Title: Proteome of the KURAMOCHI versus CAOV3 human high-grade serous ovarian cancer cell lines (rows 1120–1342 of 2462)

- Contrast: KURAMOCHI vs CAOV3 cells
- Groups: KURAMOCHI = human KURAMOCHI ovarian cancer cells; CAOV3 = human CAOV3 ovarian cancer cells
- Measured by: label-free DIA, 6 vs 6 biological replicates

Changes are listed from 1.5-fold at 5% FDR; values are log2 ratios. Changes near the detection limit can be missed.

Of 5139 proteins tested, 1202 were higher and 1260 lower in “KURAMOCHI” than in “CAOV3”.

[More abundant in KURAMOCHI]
Dual specificity protein phosphatase 12 (DUSP12) [Q9UNI6]: +1.3, 6/6 agree; Small acidic protein (SMAP) [O00193]: +1.3, 6/6 agree; PDZ and LIM domain protein 7 (PDLIM7) [Q9NR12]: +1.3, 6/6 agree; Cytoskeleton-associated protein 2 (CKAP2) [Q8WWK9]: +1.3, 6/6 agree; Low density lipoprotein receptor adapter protein 1 (LDLRAP1) [Q5SW96]: +1.3, 5/5 agree; SUN domain-containing protein 1 (SUN1) [O94901]: +1.3, 6/6 agree; Zinc finger HIT domain-containing protein 2 (ZNHIT2) [Q9UHR6]: +1.3, 5/5 agree; Phosphatidylinositol 3-kinase regulatory subunit alpha (PIK3R1) [P27986]: +1.3, 6/6 agree; Neurolysin, mitochondrial (NLN) [Q9BYT8]: +1.3, 6/6 agree; Cytochrome b-c1 complex subunit 1, mitochondrial (UQCRC1) [P31930]: +1.3, 6/6 agree; Integrator complex subunit 6 (INTS6) [Q9UL03]: +1.3, 4/4 agree; Electrogenic aspartate/glutamate antiporter SLC25A12, mitochondrial (SLC25A12) [O75746]: +1.3, 6/6 agree; Probable arginine--tRNA ligase, mitochondrial (RARS2) [Q5T160]: +1.3, 6/6 agree.
Translation machinery-associated protein 16 (TMA16) [Q96EY4]: +1.3, 5/5 agree; Enoyl-CoA delta isomerase 2 (ECI2) [O75521]: +1.3, 6/6 agree; Interferon regulatory factor 2-binding protein 1 (IRF2BP1) [Q8IU81]: +1.2, 6/6 agree; Torsin-1A-interacting protein 1 (TOR1AIP1) [Q5JTV8]: +1.2, 6/6 agree; Neuroblast differentiation-associated protein AHNAK (AHNAK) [Q09666]: +1.2, 6/6 agree; Keratin, type I cytoskeletal 18 (KRT18) [P05783]: +1.2, 6/6 agree; GTP:AMP phosphotransferase AK3, mitochondrial (AK3) [Q9UIJ7]: +1.2, 6/6 agree; DNA topoisomerase 2-beta (TOP2B) [Q02880]: +1.2, 6/6 agree; Protein misato homolog 1 (MSTO1) [Q9BUK6]: +1.2, 5/5 agree; Multidrug resistance-associated protein 1 (ABCC1) [P33527]: +1.2, 6/6 agree; 6-phosphofructo-2-kinase/fructose-2,6-bisphosphatase 3 (PFKFB3) [Q16875]: +1.2, 6/6 agree; Multiple PDZ domain protein (MPDZ) [O75970]: +1.2, 6/6 agree; Protein enabled homolog (ENAH) [Q8N8S7]: +1.2, 6/6 agree.
B-cell CLL/lymphoma 7 protein family member C (BCL7C) [Q8WUZ0]: +1.2, 6/6 agree; Copper transport protein ATOX1 (ATOX1) [O00244]: +1.2, 6/6 agree; Nondiscriminating glutamyl-tRNA synthetase EARS2, mitochondrial (EARS2) [Q5JPH6]: +1.2, 6/6 agree; FERM, ARHGEF and pleckstrin domain-containing protein 1 (FARP1) [Q9Y4F1]: +1.2, 6/6 agree; Chloride intracellular channel protein 4 (CLIC4) [Q9Y696]: +1.2, 6/6 agree; Cleavage stimulation factor subunit 3 (CSTF3) [Q12996]: +1.2, 6/6 agree; Parkinson disease protein 7 (PARK7) [Q99497]: +1.2, 6/6 agree; Heterogeneous nuclear ribonucleoprotein H (HNRNPH1) [P31943]: +1.2, 6/6 agree; Ragulator complex protein LAMTOR2 (LAMTOR2) [Q9Y2Q5]: +1.2, 6/6 agree; E3 ubiquitin-protein ligase CBL (CBL) [P22681]: +1.2, 6/6 agree; GDH/6PGL endoplasmic bifunctional protein (H6PD) [O95479]: +1.2, 6/6 agree; Nuclear envelope pore membrane protein POM 121C (POM121C) [A8CG34]: +1.2, 6/6 agree; Neuronal calcium sensor 1 (NCS1) [P62166]: +1.2, 6/6 agree.
Glutamine amidotransferase-like class 1 domain-containing protein 1 (GATD1) [Q8NB37]: +1.2, 6/6 agree; TELO2-interacting protein 1 homolog (TTI1) [O43156]: +1.2, 6/6 agree; Complex III assembly factor LYRM7 (LYRM7) [Q5U5X0]: +1.2, 6/6 agree; 5'-AMP-activated protein kinase subunit beta-1 (PRKAB1) [Q9Y478]: +1.2, 3/3 agree; Dihydrolipoyllysine-residue acetyltransferase component of pyruvate dehydrogenase complex, mitochondrial (DLAT) [P10515]: +1.2, 6/6 agree; Platelet-activating factor acetylhydrolase IB subunit beta (PAFAH1B1) [P43034]: +1.2, 6/6 agree; Inactive hydroxysteroid dehydrogenase-like protein 1 (HSDL1) [Q3SXM5]: +1.2, 6/6 agree; Palladin (PALLD) [Q8WX93]: +1.2, 6/6 agree; Unconventional myosin-Vb (MYO5B) [Q9ULV0]: +1.2, 6/6 agree; Translationally-controlled tumor protein (TPT1) [P13693]: +1.2, 6/6 agree; Caveolae-associated protein 1 (CAVIN1) [Q6NZI2]: +1.2, 6/6 agree; TBC1 domain family member 13 (TBC1D13) [Q9NVG8]: +1.2, 6/6 agree; Cytochrome c oxidase subunit NDUFA4 (NDUFA4) [O00483]: +1.2, 6/6 agree.
Enoyl-CoA delta isomerase 1, mitochondrial (ECI1) [P42126]: +1.2, 6/6 agree; Major facilitator superfamily domain-containing protein 3 (MFSD3) [Q96ES6]: +1.2, 6/6 agree; Annexin A3 (ANXA3) [P12429]: +1.2, 6/6 agree; Prolyl 4-hydroxylase subunit alpha-1 (P4HA1) [P13674]: +1.2, 6/6 agree; Platelet-activating factor acetylhydrolase IB subunit alpha2 (PAFAH1B2) [P68402]: +1.2, 6/6 agree; Jupiter microtubule associated homolog 2 (JPT2) [Q9H910]: +1.2, 6/6 agree; Homeobox protein Meis1 (MEIS1) [O00470]: +1.2, 5/6 agree; Tonsoku-like protein (TONSL) [Q96HA7]: +1.2, 6/6 agree; Pyruvate dehydrogenase phosphatase regulatory subunit, mitochondrial (PDPR) [Q8NCN5]: +1.2, 6/6 agree; Coiled-coil domain-containing protein 9 (CCDC9) [Q9Y3X0]: +1.2, 6/6 agree; Voltage-dependent calcium channel subunit alpha-2/delta-1 (CACNA2D1) [P54289]: +1.2, 6/6 agree; Thioredoxin domain-containing protein 17 (TXNDC17) [Q9BRA2]: +1.2, 6/6 agree; Poly(U)-binding-splicing factor PUF60 (PUF60) [Q9UHX1]: +1.2, 6/6 agree.
Vinculin (VCL) [P18206]: +1.2, 6/6 agree; Retinal rod rhodopsin-sensitive cGMP 3',5'-cyclic phosphodiesterase subunit delta (PDE6D) [O43924]: +1.2, 6/6 agree; Voltage-gated monoatomic cation channel TMEM109 (TMEM109) [Q9BVC6]: +1.2, 6/6 agree; Microtubule-associated protein 4 (MAP4) [P27816]: +1.2, 6/6 agree; Proline-rich protein PRCC (PRCC) [Q92733]: +1.2, 6/6 agree; Dynein light chain Tctex-type 1 (DYNLT1) [P63172]: +1.2, 6/6 agree; Calumenin (CALU) [O43852]: +1.2, 6/6 agree; PRKC apoptosis WT1 regulator protein (PAWR) [Q96IZ0]: +1.2, 6/6 agree; Gem-associated protein 4 (GEMIN4) [P57678]: +1.2, 4/5 agree; Mitogen-activated protein kinase 14 (MAPK14) [Q16539]: +1.2, 6/6 agree; Alpha-soluble NSF attachment protein (NAPA) [P54920]: +1.2, 6/6 agree; Mitofusin-2 (MFN2) [O95140]: +1.2, 6/6 agree; DENN domain-containing protein 2A (DENND2A) [Q9ULE3]: +1.1, 6/6 agree.
Glutamine amidotransferase-like class 1 domain-containing protein 3, mitochondrial (GATD3) [P0DPI2]: +1.1, 6/6 agree; Protein S100-A13 (S100A13) [Q99584]: +1.1, 6/6 agree; Serine hydrolase BPHL (BPHL) [Q86WA6]: +1.1, 6/6 agree; Ribonucleoside-diphosphate reductase large subunit (RRM1) [P23921]: +1.1, 6/6 agree; Tumor necrosis factor alpha-induced protein 2 (TNFAIP2) [Q03169]: +1.1, 6/6 agree; Leucine zipper transcription factor-like protein 1 (LZTFL1) [Q9NQ48]: +1.1, 6/6 agree; Dynamin-1-like protein (DNM1L) [O00429]: +1.1, 6/6 agree; Golgi-associated PDZ and coiled-coil motif-containing protein (GOPC) [Q9HD26]: +1.1, 6/6 agree; Protein mono-ADP-ribosyltransferase PARP10 (PARP10) [Q53GL7]: +1.1, 6/6 agree; Transmembrane 7 superfamily member 3 (TM7SF3) [Q9NS93]: +1.1, 6/6 agree; U6 snRNA-associated Sm-like protein LSm1 (LSM1) [O15116]: +1.1, 6/6 agree; Insulin-like growth factor 2 mRNA-binding protein 2 (IGF2BP2) [Q9Y6M1]: +1.1, 6/6 agree; DNA-directed RNA polymerases I, II, and III subunit RPABC1 (POLR2E) [P19388]: +1.1, 6/6 agree.
WD repeat-containing protein 54 (WDR54) [Q9H977]: +1.1, 6/6 agree; NAD kinase 2, mitochondrial (NADK2) [Q4G0N4]: +1.1, 6/6 agree; Serine/threonine-protein phosphatase 2A 56 kDa regulatory subunit alpha isoform (PPP2R5A) [Q15172]: +1.1, 6/6 agree; Derlin-1 (DERL1) [Q9BUN8]: +1.1, 6/6 agree; WD repeat-containing protein 1 (WDR1) [O75083]: +1.1, 6/6 agree; Glutamyl-tRNA(Gln) amidotransferase subunit B, mitochondrial (GATB) [O75879]: +1.1, 6/6 agree; Protein MTSS 2 (MTSS2) [Q765P7]: +1.1, 4/4 agree; Microtubule-associated protein 1B (MAP1B) [P46821]: +1.1, 6/6 agree; Protein S100-A11 (S100A11) [P31949]: +1.1, 6/6 agree; Ubiquitin carboxyl-terminal hydrolase isozyme L3 (UCHL3) [P15374]: +1.1, 6/6 agree; Isochorismatase domain-containing protein 2 (ISOC2) [Q96AB3]: +1.1, 6/6 agree; Receptor-type tyrosine-protein phosphatase S (PTPRS) [Q13332]: +1.1, 6/6 agree; Pyruvate dehydrogenase protein X component, mitochondrial (PDHX) [O00330]: +1.1, 6/6 agree.
Rab-like protein 6 (RABL6) [Q3YEC7]: +1.1, 6/6 agree; Eukaryotic translation initiation factor 2D (EIF2D) [P41214]: +1.1, 6/6 agree; Lipoamide acyltransferase component of branched-chain alpha-keto acid dehydrogenase complex, mitochondrial (DBT) [P11182]: +1.1, 6/6 agree; Intersectin-2 (ITSN2) [Q9NZM3]: +1.1, 6/6 agree; ATPase WRNIP1 (WRNIP1) [Q96S55]: +1.1, 6/6 agree; Cytoplasmic dynein 1 intermediate chain 2 (DYNC1I2) [Q13409]: +1.1, 6/6 agree; Ubiquitin-fold modifier-conjugating enzyme 1 (UFC1) [Q9Y3C8]: +1.1, 6/6 agree; Moesin (MSN) [P26038]: +1.1, 6/6 agree.

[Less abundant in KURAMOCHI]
Signal transducer and activator of transcription 2 (STAT2) [P52630]: -1.3, 6/6 agree; Solute carrier family 12 member 4 (SLC12A4) [Q9UP95]: -1.3, 6/6 agree; MAU2 chromatid cohesion factor homolog (MAU2) [Q9Y6X3]: -1.3, 6/6 agree; CDKN2A-interacting protein (CDKN2AIP) [Q9NXV6]: -1.3, 6/6 agree; Inositol-tetrakisphosphate 1-kinase (ITPK1) [Q13572]: -1.3, 5/6 agree; Cyclin-dependent kinase 2 (CDK2) [P24941]: -1.3, 6/6 agree; Formylglycine-generating enzyme (SUMF1) [Q8NBK3]: -1.3, 6/6 agree; CCN family member 1 (CCN1) [O00622]: -1.3, 6/6 agree; Desmoglein-2 (DSG2) [Q14126]: -1.3, 6/6 agree; cAMP-dependent protein kinase type I-beta regulatory subunit (PRKAR1B) [P31321]: -1.3, 6/6 agree; Major facilitator superfamily domain-containing protein 10 (MFSD10) [Q14728]: -1.3, 5/5 agree; Myeloid leukemia factor 2 (MLF2) [Q15773]: -1.3, 6/6 agree; Transmembrane emp24 domain-containing protein 9 (TMED9) [Q9BVK6]: -1.3, 6/6 agree.
Ubiquitin conjugation factor E4 A (UBE4A) [Q14139]: -1.3, 6/6 agree; Lipopolysaccharide-responsive and beige-like anchor protein (LRBA) [P50851]: -1.3, 6/6 agree; Inositol 1,4,5-trisphosphate-gated calcium channel ITPR3 (ITPR3) [Q14573]: -1.3, 6/6 agree; Caspase-7 (CASP7) [P55210]: -1.3, 6/6 agree; Calpastatin (CAST) [P20810]: -1.3, 6/6 agree; V-type proton ATPase subunit D (ATP6V1D) [Q9Y5K8]: -1.3, 6/6 agree; Phosphoglucomutase-1 (PGM1) [P36871]: -1.3, 6/6 agree; Cyclin-G-associated kinase (GAK) [O14976]: -1.3, 6/6 agree; Transmembrane protein 41A (TMEM41A) [Q96HV5]: -1.3, 6/6 agree; LIM domain and actin-binding protein 1 (LIMA1) [Q9UHB6]: -1.3, 6/6 agree; Erbin (ERBIN) [Q96RT1]: -1.3, 5/5 agree; Triosephosphate isomerase (TPI1) [P60174]: -1.2, 6/6 agree; Transmembrane protein 33 (TMEM33) [P57088]: -1.2, 6/6 agree.
6-phosphogluconolactonase (PGLS) [O95336]: -1.2, 6/6 agree; 5'-AMP-activated protein kinase subunit gamma-1 (PRKAG1) [P54619]: -1.2, 6/6 agree; RNA-binding motif, single-stranded-interacting protein 2 (RBMS2) [Q15434]: -1.2, 6/6 agree; DNA dC->dU-editing enzyme APOBEC-3C (APOBEC3C) [Q9NRW3]: -1.2, 6/6 agree; Transmembrane emp24 domain-containing protein 10 (TMED10) [P49755]: -1.2, 6/6 agree; Protein AHNAK2 (AHNAK2) [Q8IVF2]: -1.2, 6/6 agree; Up-regulator of cell proliferation (URGCP) [Q8TCY9]: -1.2, 3/3 agree; Septin-10 (SEPTIN10) [Q9P0V9]: -1.2, 6/6 agree; Translocation protein SEC62 (SEC62) [Q99442]: -1.2, 6/6 agree; RISC-loading complex subunit TARBP2 (TARBP2) [Q15633]: -1.2, 5/5 agree; Target of EGR1 protein 1 (TOE1) [Q96GM8]: -1.2, 6/6 agree; Beta-1,4-galactosyltransferase 1 (B4GALT1) [P15291]: -1.2, 6/6 agree; 3'-5' RNA helicase YTHDC2 (YTHDC2) [Q9H6S0]: -1.2, 3/3 agree.
Signal recognition particle 19 kDa protein (SRP19) [P09132]: -1.2, 6/6 agree; Hypoxia-inducible factor 1-alpha inhibitor (HIF1AN) [Q9NWT6]: -1.2, 6/6 agree; Protein AATF (AATF) [Q9NY61]: -1.2, 6/6 agree; Mitochondrial fission factor (MFF) [Q9GZY8]: -1.2, 6/6 agree; Stalled ribosome sensor GCN1 (GCN1) [Q92616]: -1.2, 6/6 agree; Acid ceramidase (ASAH1) [Q13510]: -1.2, 6/6 agree; Peroxisomal bifunctional enzyme (EHHADH) [Q08426]: -1.2, 2/2 agree; Polypyrimidine tract-binding protein 3 (PTBP3) [O95758]: -1.2, 6/6 agree; SURP and G-patch domain-containing protein 2 (SUGP2) [Q8IX01]: -1.2, 6/6 agree; Presenilin-associated rhomboid-like protein, mitochondrial (PARL) [Q9H300]: -1.2, 5/5 agree; Sideroflexin-4 (SFXN4) [Q6P4A7]: -1.2, 4/4 agree; Protein Hook homolog 1 (HOOK1) [Q9UJC3]: -1.2, 6/6 agree; Mechanosensitive cation channel TMEM63A (TMEM63A) [O94886]: -1.2, 6/6 agree.
Serine/threonine-protein phosphatase 4 regulatory subunit 3B (PPP4R3B/PPP4R3A) [Q5MIZ7]: -1.2, 6/6 agree; E3 ubiquitin-protein ligase Hakai (CBLL1) [Q75N03]: -1.2, 6/6 agree; 26S proteasome non-ATPase regulatory subunit 2 (PSMD2) [Q13200]: -1.2, 6/6 agree; Mortality factor 4-like protein 1 (MORF4L1) [Q9UBU8]: -1.2, 6/6 agree; Ras GTPase-activating protein 1 (RASA1) [P20936]: -1.2, 6/6 agree; Consortin (CNST) [Q6PJW8]: -1.2, 3/3 agree; Cation-dependent mannose-6-phosphate receptor (M6PR) [P20645]: -1.2, 6/6 agree; Uncharacterized protein CXorf38 (CXorf38) [Q8TB03]: -1.2, 2/2 agree; Thrombospondin-1 (THBS1) [P07996]: -1.2, 5/6 agree; UV excision repair protein RAD23 homolog A (RAD23A) [P54725]: -1.2, 6/6 agree; Two pore channel protein 1 (TPCN1) [Q9ULQ1]: -1.2, 4/4 agree; Electron transfer flavoprotein subunit beta (ETFB) [P38117]: -1.2, 6/6 agree; Tripartite motif-containing protein 16 (TRIM16) [O95361]: -1.2, 6/6 agree.
Lysosomal acid phosphatase (ACP2) [P11117]: -1.2, 6/6 agree; Securin (PTTG1/PTTG2) [O95997]: -1.2, 6/6 agree; Mitochondrial import inner membrane translocase subunit Tim17-B (TIMM17B) [O60830]: -1.2, 6/6 agree; 26S proteasome regulatory subunit 7 (PSMC2) [P35998]: -1.2, 6/6 agree; Sepiapterin reductase (SPR) [P35270]: -1.2, 6/6 agree; Nuclear protein localization protein 4 homolog (NPLOC4) [Q8TAT6]: -1.2, 6/6 agree; Epoxide hydrolase 1 (EPHX1) [P07099]: -1.2, 6/6 agree; Cell cycle and apoptosis regulator protein 2 (CCAR2) [Q8N163]: -1.2, 6/6 agree; C-1-tetrahydrofolate synthase, cytoplasmic (MTHFD1) [P11586]: -1.2, 6/6 agree; Caspase-6 (CASP6) [P55212]: -1.2, 6/6 agree; E3 ubiquitin-protein ligase HERC2 (HERC2) [O95714]: -1.2, 6/6 agree; UPF0690 protein C1orf52 (C1orf52) [Q8N6N3]: -1.2, 6/6 agree; NFU1 iron-sulfur cluster scaffold homolog, mitochondrial (NFU1) [Q9UMS0]: -1.2, 6/6 agree.
Regulatory-associated protein of mTOR (RPTOR) [Q8N122]: -1.2, 5/6 agree; Serine/threonine-protein kinase WNK1 (WNK1) [Q9H4A3]: -1.2, 6/6 agree; Major vault protein (MVP) [Q14764]: -1.2, 6/6 agree; Partner of Y14 and mago (PYM1) [Q9BRP8]: -1.2, 6/6 agree; Vang-like protein 1 (VANGL1) [Q8TAA9]: -1.2, 4/4 agree; Chitobiosyldiphosphodolichol beta-mannosyltransferase (ALG1) [Q9BT22]: -1.2, 5/5 agree; AP-1 complex subunit gamma-like 2 (AP1G2) [O75843]: -1.2, 4/4 agree; Protein jagunal homolog 1 (JAGN1) [Q8N5M9]: -1.2, 6/6 agree; Shootin-1 (SHTN1) [A0MZ66]: -1.2, 6/6 agree; Nicotinamide phosphoribosyltransferase (NAMPT) [P43490]: -1.2, 6/6 agree; Chromosome-associated kinesin KIF4A (KIF4A) [O95239]: -1.2, 5/5 agree; Ras GTPase-activating-like protein IQGAP2 (IQGAP2) [Q13576]: -1.1, 6/6 agree; Ras-related protein Rab-8B (RAB8B) [Q92930]: -1.1, 5/5 agree.
Guanine nucleotide-binding protein subunit beta-like protein 1 (GNB1L) [Q9BYB4]: -1.1, 5/5 agree; Sterol-4-alpha-carboxylate 3-dehydrogenase, decarboxylating (NSDHL) [Q15738]: -1.1, 6/6 agree; Deoxyhypusine synthase (DHPS) [P49366]: -1.1, 6/6 agree; Condensin-2 complex subunit D3 (NCAPD3) [P42695]: -1.1, 2/2 agree; WD repeat-containing protein 36 (WDR36) [Q8NI36]: -1.1, 6/6 agree; SURP and G-patch domain-containing protein 1 (SUGP1) [Q8IWZ8]: -1.1, 6/6 agree; Bromodomain-containing protein 1 (BRD1) [O95696]: -1.1, 5/5 agree; Nuclear receptor 2C2-associated protein (NR2C2AP) [Q86WQ0]: -1.1, 6/6 agree; Nidogen-2 (NID2) [Q14112]: -1.1, 4/4 agree; Phosphatidylinositol transfer protein beta isoform (PITPNB) [P48739]: -1.1, 6/6 agree; Sideroflexin-1 (SFXN1) [Q9H9B4]: -1.1, 6/6 agree; Testis-expressed protein 264 (TEX264) [Q9Y6I9]: -1.1, 6/6 agree; A-kinase anchor protein 1, mitochondrial (AKAP1) [Q92667]: -1.1, 5/5 agree.
Cytosolic purine 5'-nucleotidase (NT5C2) [P49902]: -1.1, 6/6 agree; Probable ATP-dependent RNA helicase DDX49 (DDX49) [Q9Y6V7]: -1.1, 5/5 agree; MICOS complex subunit MIC27 (APOOL) [Q6UXV4]: -1.1, 6/6 agree; Telomerase RNA component interacting RNase (TRIR) [Q9BQ61]: -1.1, 6/6 agree; Heat shock 70 kDa protein 1-like (HSPA1L) [P34931]: -1.1, 6/6 agree; Mini-chromosome maintenance complex-binding protein (MCMBP) [Q9BTE3]: -1.1, 6/6 agree; Bystin (BYSL) [Q13895]: -1.1, 6/6 agree.